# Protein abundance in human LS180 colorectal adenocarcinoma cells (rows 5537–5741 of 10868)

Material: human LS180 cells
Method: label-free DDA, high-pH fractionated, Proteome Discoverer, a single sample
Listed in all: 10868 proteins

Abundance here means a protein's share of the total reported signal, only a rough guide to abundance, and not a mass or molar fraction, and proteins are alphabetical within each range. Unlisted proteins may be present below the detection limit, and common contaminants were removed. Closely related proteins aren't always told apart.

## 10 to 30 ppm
ACP2
ADAT1
AGO3
AK6
AKR1C1
ALS2
ANKRD10
ARFRP1
ARG2
ARHGEF28
ARL2BP
ARL8A
ARL8B
ASAP1
ATRN
B4GALT6
BLOC1S1
BLZF1
BRPF3
C1D
C3orf38
CADPS2
CASP10
CCDC127
CCDC28A
CCNL1
CCNT2
CDC45
CDCA7L
CELF2
CELSR2
CENPU
CEP76
CHD6
CINP
CLN5
CLPTM1L
CLSPN
CMC1
COMMD6
COX7B
CRTC2
CUX1
CYLD
DDC
DENND11
DENND1A
DENND2D
DNAJB14
DPY19L4
EDRF1
EIF1AD
EIF4EBP2
EMC3
EMC4
ESPL1
FAM107B
FBXL8
FBXO4
FLCN
FRAS1
FTSJ1
FXR1
GAB2
GARRE1
GDE1
GEMIN2
GEMIN6
GNG7
GPCPD1
GTF2A2
GTPBP2
GTSE1
HACD2
HJURP
HMCN1
HSBP1
IAH1
IFRD1
IFRD2
IFT25
IGF2BP1
INTS8
IRS4
ITM2B
ITPKC
KLF3
LAGE3
LCN2
LCOR
LIPE
MAP4K3
MARF1
MED13
MED31
MED8
METTL17
MEX3D
MFSD6
MINDY1
MINDY3
MLLT3
MRPS18C
MSMO1
MTF2
MTFP1
MTMR2
MUL1
NOA1
NOMO2
NOTCH1
NR2C2
NRBF2
NSL1
NSMCE3
NUDT3
NUDT4
NUDT6
NUF2
ORMDL3
PADI2
PARP8
PCK1
PDCD2
PDK2
PFKFB4
PHF20L1
PIGU
PKMYT1
PLD2
PLPP6
POLR2F
POMK
POP5
PPP2R3A
PRKAB2
PTAR1
PTPN18
PUS3
RAB19
RAB4B
RABIF
RAD51
RANBP6
RBP1
RIDA
RUNX1
SBF2
SERPINE2
SGSH
SH2D3A
SIRT2
SLC25A17
SMG7
SMIM20
SMPDL3A
SNX13
SNX30
SNX33
SORBS1
SPHK2
SPPL2A
SREBF2
SRGAP1
STAP2
STEAP4
STEEP1
TBL1X
THTPA
TLK2
TMEM102
TMEM131
TMEM230
TMEM41B
TMUB1
TNFAIP2
TOMM7
TOP1MT
TRAF3
TRAF7
TRAFD1
TRAPPC14
TSC1
TSEN2
TTF1
TUBGCP5
TYW1
UBAP1
UBE2J1
UBE2Q1
URGCP
USF2
USP32
UXT
VKORC1L1
VMA12
VPS39
YEATS4
ZCCHC7
ZFAND1
ZFYVE19
ZNF143
ZNF316
ZNF462
ZNF48